**Low affinity vacuolar monovalent cation/H(+) antiporter (VNX1), Saccharomyces cerevisiae**

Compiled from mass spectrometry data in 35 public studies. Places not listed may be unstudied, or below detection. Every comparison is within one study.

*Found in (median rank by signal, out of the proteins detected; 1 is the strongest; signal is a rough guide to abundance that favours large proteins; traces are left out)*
meiotic cells [rank 830 of 2600 (1 study)]
cultured cells [rank 2200 of 3900 (22 studies, middle half 1600 to 2500)]

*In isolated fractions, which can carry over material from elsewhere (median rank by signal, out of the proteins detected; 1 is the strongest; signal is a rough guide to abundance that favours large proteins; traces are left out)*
cultured cells, vacuolar membrane [rank 110 of 2600 (1 study)]
cultured cells, vacuoles [rank 190 of 2000 (2 studies, 99 to 280)]
cultured cells, 6,000 g pellet [rank 900 of 4000 (1 study)]
cultured cells, nucleus [rank 910 of 3400 (1 study)]

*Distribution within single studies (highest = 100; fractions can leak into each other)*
fractions of cultured cells: 6,000 g pellet 100, 3,000 g pellet 51, 12,000 g pellet 44, 1,000 g pellet 39, down to 24,000 g pellet 5

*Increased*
nitrogen limitation (C/N 30) vs carbon limitation — Saccharomyces cerevisiae chemostat cultures at dilution rate 0.2 per hour — 1.5× (n=2)
nitrogen limitation (C/N 50) vs carbon limitation — Saccharomyces cerevisiae chemostat cultures at dilution rate 0.2 per hour — 1.8× (n=2)
nitrogen limitation (C/N 115) vs carbon limitation — Saccharomyces cerevisiae chemostat cultures at dilution rate 0.2 per hour — 2× (n=2)
10 h vs 0 h in sporulation medium — diploid SK1 budding yeast cells — 1.9× (n=3)

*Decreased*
atg13 pho81 double deletion vs wild type, both under phosphate starvation — Saccharomyces cerevisiae W303-derived yeast cells — 1.5× (n=3)
desiccated and rehydrated soluble fraction vs total lysate — clarified lysate of Saccharomyces cerevisiae BY4742 cells from log-phase culture — 2.4× (n=3)

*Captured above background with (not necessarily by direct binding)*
HA-PUB1 WT pull-down vs background control pull-down — anti-HA pull-downs from Saccharomyces cerevisiae cell lysates — 3.7× (n=5)
Tpk2-TurboID pull-down vs wild type without TurboID — streptavidin pull-downs from Saccharomyces cerevisiae cells — quantified only in Tpk2-TurboID (n=2)

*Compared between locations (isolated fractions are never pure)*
Elo3-isolated ER membranes vs whole cell lysate — Saccharomyces cerevisiae cells expressing Elo3 bait grown in SCD complete medium — 5.8× higher (n=3)
Rtn1-isolated ER membranes vs whole cell lysate — Saccharomyces cerevisiae cells expressing Rtn1 bait grown in SCD complete medium — 5.9× higher (n=3)

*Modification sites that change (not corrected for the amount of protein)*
S108 phosphorylation (P42839): nitrogen starvation vs exponential growth, wild type — Saccharomyces cerevisiae wild-type cells grown in synthetic dextrose complete medium — 3× higher (n=6)
S110 phosphorylation (P42839): rapamycin for 1 h vs untreated, in npr1 deletion cells — Saccharomyces cerevisiae cells grown in synthetic dextrose complete medium — 2× higher (n=3)
S110 phosphorylation (P42839): PKA inhibitor vs untreated, in exponential growth — Saccharomyces cerevisiae cells grown in SD medium — 2.2× higher (n=3)
S110 phosphorylation (P42839): 8 days of starvation vs exponential growth, both untreated — Saccharomyces cerevisiae cells grown in SD medium — 21× higher (n=3)
S110 phosphorylation (P42839): heat shock vs exponential growth, both untreated — Saccharomyces cerevisiae cells grown in SD medium — 3.3× higher (n=3)
S110 phosphorylation (P42839): nitrogen starvation vs exponential growth, wild type — Saccharomyces cerevisiae wild-type cells grown in synthetic dextrose complete medium — 2.2× higher (n=6)
S110 phosphorylation (P42839): starvation vs exponential growth — Saccharomyces cerevisiae BY4741 cells — 18× higher (n=2)
S121 phosphorylation (P42839): 8 days of starvation vs exponential growth, both untreated — Saccharomyces cerevisiae cells grown in SD medium — 8.7× higher (n=3)
S13 phosphorylation (P42839): nitrogen starvation vs exponential growth, wild type — Saccharomyces cerevisiae wild-type cells grown in synthetic dextrose complete medium — 2.1× higher (n=6)
S30 phosphorylation (P42839): rapamycin for 1 h vs untreated, in npr1 deletion cells — Saccharomyces cerevisiae cells grown in synthetic dextrose complete medium — 1.7× higher (n=3)
S32 phosphorylation (P42839): 8 days of starvation vs exponential growth, both untreated — Saccharomyces cerevisiae cells grown in SD medium — 3.7× higher (n=3)
S32 phosphorylation (P42839): heat shock vs exponential growth, both untreated — Saccharomyces cerevisiae cells grown in SD medium — 3.6× higher (n=3)
S336 phosphorylation (P42839): rapamycin for 1 h vs untreated, in npr1 deletion cells — Saccharomyces cerevisiae cells grown in synthetic dextrose complete medium — 1.7× higher (n=3)
S336 phosphorylation (P42839): nitrogen starvation vs exponential growth, wild type — Saccharomyces cerevisiae wild-type cells grown in synthetic dextrose complete medium — 2.2× higher (n=6)
S336 phosphorylation (P42839): starvation vs exponential growth — Saccharomyces cerevisiae BY4741 cells — 5.5× higher (n=2)
S39 phosphorylation (P42839): nitrogen starvation vs exponential growth, wild type — Saccharomyces cerevisiae wild-type cells grown in synthetic dextrose complete medium — 1.6× lower (n=6)
T118 phosphorylation (P42839): 8 days of starvation vs exponential growth, both untreated — Saccharomyces cerevisiae cells grown in SD medium — quantified only in day 8 untreated (n=3)
T26 phosphorylation (P42839): rapamycin for 1 h vs untreated, in npr1 deletion cells — Saccharomyces cerevisiae cells grown in synthetic dextrose complete medium — 1.9× higher (n=3)
T26 phosphorylation (P42839): nitrogen starvation vs exponential growth, wild type — Saccharomyces cerevisiae wild-type cells grown in synthetic dextrose complete medium — 7.4× higher (n=6)
T26 phosphorylation (P42839): starvation vs exponential growth — Saccharomyces cerevisiae BY4741 cells — 2× higher (n=2)
T28 phosphorylation (P42839): nitrogen starvation vs exponential growth, wild type — Saccharomyces cerevisiae wild-type cells grown in synthetic dextrose complete medium — 5.3× higher (n=6)
T29 phosphorylation (P42839): rapamycin for 1 h vs untreated, in npr1 deletion cells — Saccharomyces cerevisiae cells grown in synthetic dextrose complete medium — 1.6× higher (n=3)
T29 phosphorylation (P42839): 8 days of starvation vs exponential growth, both untreated — Saccharomyces cerevisiae cells grown in SD medium — quantified only in day 8 untreated (n=3)
T29 phosphorylation (P42839): heat shock vs exponential growth, both untreated — Saccharomyces cerevisiae cells grown in SD medium — quantified only in heat shock untreated (n=3)